# 4CL3 – 4-coumarate--CoA ligase 3 in Oryza sativa

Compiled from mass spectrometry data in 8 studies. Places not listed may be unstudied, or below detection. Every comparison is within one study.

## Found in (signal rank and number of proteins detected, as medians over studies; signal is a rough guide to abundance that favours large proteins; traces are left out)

- leaf (Oryza sativa with Magnaporthe oryzae) [rank 72 of 2300 (1 study)]
- leaf [rank 710 of 6800 (6 studies, 180 to 6200)]
- seedling [rank 700 of 4200 (1 study)]
- shoot (Oryza sativa with Rhizoctonia solani) [rank 840 of 4300 (1 study)]
- shoot [rank 850 of 4300 (1 study)]
- seed [rank 1900 of 6000 (1 study)]